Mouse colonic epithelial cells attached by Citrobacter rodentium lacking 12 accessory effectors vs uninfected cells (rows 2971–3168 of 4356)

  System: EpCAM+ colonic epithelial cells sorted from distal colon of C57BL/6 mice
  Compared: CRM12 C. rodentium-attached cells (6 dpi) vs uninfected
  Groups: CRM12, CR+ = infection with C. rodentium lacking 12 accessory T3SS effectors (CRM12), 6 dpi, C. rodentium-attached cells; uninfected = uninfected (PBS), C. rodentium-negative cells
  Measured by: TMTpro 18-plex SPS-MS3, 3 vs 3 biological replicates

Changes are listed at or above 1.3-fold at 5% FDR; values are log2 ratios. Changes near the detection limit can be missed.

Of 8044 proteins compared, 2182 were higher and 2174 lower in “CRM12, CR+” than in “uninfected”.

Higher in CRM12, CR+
Gba1: +0.7, 3/3 agree; Ube2j1: +0.7, 3/3 agree; ROD_19081 from Citrobacter rodentium: +0.7, 3/3 agree; Lgr4: +0.7, 3/3 agree; Slc39a11: +0.7, 3/3 agree; Med15: +0.7, 3/3 agree; Nvl: +0.7, 3/3 agree; Plscr1: +0.7, 3/3 agree; Nol12: +0.7, 3/3 agree; Cfb: +0.7, 3/3 agree; Ythdf2: +0.7, 3/3 agree; Caap1: +0.7, 3/3 agree; Rbm19: +0.7, 3/3 agree; Lzts3: +0.7, 3/3 agree; Gpr39: +0.7, 3/3 agree; Lrrk2: +0.7, 3/3 agree; B3galt6: +0.7, 3/3 agree; Smarca4: +0.7, 3/3 agree; Virma: +0.7, 3/3 agree; Ndfip2: +0.7, 3/3 agree; Zdhhc18: +0.7, 3/3 agree; Casd1: +0.7, 3/3 agree; Bicra: +0.7, 3/3 agree.
Plekha6: +0.7, 3/3 agree; Polrmt: +0.7, 3/3 agree; Tbp: +0.7, 3/3 agree; Sec63: +0.7, 3/3 agree; Acbd5: +0.7, 3/3 agree; Wtap: +0.7, 3/3 agree; Mllt10: +0.7, 3/3 agree; Ca12: +0.7, 3/3 agree; Ccdc134: +0.6, 3/3 agree; Lpcat2: +0.6, 3/3 agree; Hdac3: +0.6, 3/3 agree; Lig1: +0.6, 3/3 agree; Rab27a: +0.6, 3/3 agree; Srebf2: +0.6, 3/3 agree; Tm9sf4: +0.6, 3/3 agree; Cox10: +0.6, 3/3 agree; Itgb4: +0.6, 3/3 agree; Pla2g4f: +0.6, 3/3 agree; Itga3: +0.6, 3/3 agree; Parp1: +0.6, 3/3 agree; St6galnac6: +0.6, 3/3 agree; macB from Citrobacter rodentium: +0.6, 3/3 agree; Gpn1: +0.6, 3/3 agree.
Clptm1: +0.6, 3/3 agree; Slc39a4: +0.6, 3/3 agree; Sec16a: +0.6, 3/3 agree; Nkrf: +0.6, 3/3 agree; Glce: +0.6, 3/3 agree; Cdk12: +0.6, 3/3 agree; Sec11c: +0.6, 3/3 agree; Rcc1l: +0.6, 3/3 agree; Plpp5: +0.6, 3/3 agree; Gprc5a: +0.6, 3/3 agree; Akap1: +0.6, 3/3 agree; Mcm6: +0.6, 3/3 agree; Amfr: +0.6, 3/3 agree; ROD_15801 from Citrobacter rodentium: +0.6, 3/3 agree; H2-D1: +0.6, 3/3 agree; Cpn2: +0.6, 3/3 agree; Col1a2: +0.6, 3/3 agree; Pex10: +0.6, 3/3 agree; Wdr55: +0.6, 3/3 agree; Chd7: +0.6, 3/3 agree; Map7d1: +0.6, 3/3 agree; Zdhhc20: +0.6, 3/3 agree; Gatad2a: +0.6, 3/3 agree.
Slc25a17: +0.6, 3/3 agree; Riox2: +0.6, 3/3 agree; Smarcd1: +0.6, 3/3 agree; Specc1l: +0.6, 3/3 agree; Rrp1b: +0.6, 3/3 agree; Rps18: +0.6, 3/3 agree; Sppl3: +0.6, 3/3 agree; Trex1: +0.6, 3/3 agree; Rabac1: +0.6, 3/3 agree; Nsun5: +0.6, 3/3 agree; Tmem131: +0.6, 3/3 agree; Fam3d: +0.6, 3/3 agree; Oas3: +0.6, 3/3 agree; Ggcx: +0.6, 3/3 agree; Abt1: +0.6, 3/3 agree; Chtf18: +0.6, 3/3 agree; Nsun4: +0.6, 3/3 agree; Ncapg2: +0.6, 3/3 agree; Uqcc2: +0.6, 3/3 agree; Nsdhl: +0.6, 3/3 agree; Dnmt1: +0.6, 3/3 agree; Ptprk: +0.6, 3/3 agree; Fv1: +0.6, 3/3 agree.
Chd6: +0.6, 3/3 agree; Ezh2: +0.6, 3/3 agree; Sdf2l1: +0.6, 3/3 agree; Ehmt2: +0.6, 3/3 agree; Atp2c2: +0.6, 3/3 agree; Pisd: +0.6, 3/3 agree; Fcf1: +0.6, 3/3 agree.

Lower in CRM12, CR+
Ppp1r21: -0.6, 3/3 agree; Sdhb: -0.6, 3/3 agree; Rassf6: -0.6, 3/3 agree; Gm2a: -0.6, 3/3 agree; Atg12: -0.6, 3/3 agree; Chac2: -0.6, 3/3 agree; Txnrd2: -0.6, 3/3 agree; Oxct1: -0.6, 3/3 agree; Ciao2a: -0.6, 3/3 agree; Ssx2ip: -0.6, 3/3 agree; Mtatp6: -0.6, 3/3 agree; Slc25a35: -0.6, 3/3 agree; Rbm12: -0.6, 3/3 agree; Ndufa5: -0.6, 3/3 agree; Slc25a12: -0.6, 3/3 agree; Parp4: -0.6, 3/3 agree; Chdh: -0.6, 3/3 agree; Ndufa3: -0.6, 3/3 agree; Ndufb1: -0.6, 3/3 agree.
Hbs1l: -0.6, 3/3 agree; Pex5: -0.6, 3/3 agree; Tomm40l: -0.6, 3/3 agree; Sdha: -0.6, 3/3 agree; Pheta1: -0.6, 3/3 agree; Phldb1: -0.6, 3/3 agree; Snupn: -0.6, 3/3 agree; Ubac1: -0.6, 3/3 agree; Mtmr10: -0.6, 3/3 agree; Ccdc43: -0.6, 3/3 agree; Pdlim2: -0.6, 3/3 agree; Srgap1: -0.6, 3/3 agree; Ugt1a7: -0.6, 3/3 agree; Klk1: -0.6, 3/3 agree; Hnrnpa0: -0.6, 3/3 agree; Smurf2: -0.6, 3/3 agree; Apoe: -0.6, 3/3 agree; Ppp1cb: -0.6, 3/3 agree; Micall1: -0.6, 3/3 agree.
Fech: -0.6, 3/3 agree; Mpv17: -0.6, 3/3 agree; Ssb: -0.6, 3/3 agree; Dbt: -0.6, 3/3 agree; Pkp2: -0.6, 3/3 agree; Cpeb2: -0.6, 3/3 agree; Pde4d: -0.6, 3/3 agree; Atpaf1: -0.6, 3/3 agree; Lrrc47: -0.6, 3/3 agree; Gmeb1: -0.6, 3/3 agree; Pxn: -0.6, 3/3 agree; Ube3b: -0.6, 3/3 agree; Gripap1: -0.6, 3/3 agree; Etfa: -0.6, 3/3 agree; Oxnad1: -0.6, 3/3 agree; Cmas: -0.6, 3/3 agree; Adss2: -0.6, 3/3 agree; Sdhaf1: -0.6, 3/3 agree; Edf1: -0.6, 3/3 agree.
Srp14: -0.6, 3/3 agree; Ophn1: -0.6, 3/3 agree; Bcl2l2: -0.6, 3/3 agree; Hsd17b11: -0.6, 3/3 agree; C2cd5: -0.6, 3/3 agree; Sfxn2: -0.6, 3/3 agree; Arhgap35: -0.6, 3/3 agree; Mfge8: -0.6, 3/3 agree; Kars1: -0.6, 3/3 agree; Lsm8: -0.6, 3/3 agree; Lnx1: -0.6, 3/3 agree; Hsdl1: -0.6, 3/3 agree; Pc: -0.6, 3/3 agree; Hid1: -0.6, 3/3 agree; Tbc1d13: -0.6, 3/3 agree; Apool: -0.6, 3/3 agree; Hibadh: -0.6, 3/3 agree; Fgd4: -0.6, 3/3 agree; Sun1: -0.6, 3/3 agree.
Ubxn6: -0.6, 3/3 agree; Ttc22: -0.6, 3/3 agree; Ndufa10: -0.6, 3/3 agree; Rab23: -0.6, 3/3 agree; Cdc42ep4: -0.6, 3/3 agree; Tfam: -0.6, 3/3 agree; Rps21: -0.6, 3/3 agree; Miga2: -0.6, 3/3 agree; Tmem171: -0.6, 3/3 agree; Zng1: -0.6, 3/3 agree; Idh3g: -0.6, 3/3 agree; Kgd4: -0.6, 3/3 agree; Ndufs5: -0.6, 3/3 agree; Afg3l2: -0.6, 3/3 agree; Brcc3: -0.6, 3/3 agree; Misp: -0.6, 3/3 agree; Tchp: -0.6, 3/3 agree; Macir: -0.6, 3/3 agree; Ndufs2: -0.6, 3/3 agree.
Thumpd1: -0.6, 3/3 agree; Immt: -0.6, 3/3 agree; Epb41l4b: -0.6, 3/3 agree; Pcyt1a: -0.6, 3/3 agree.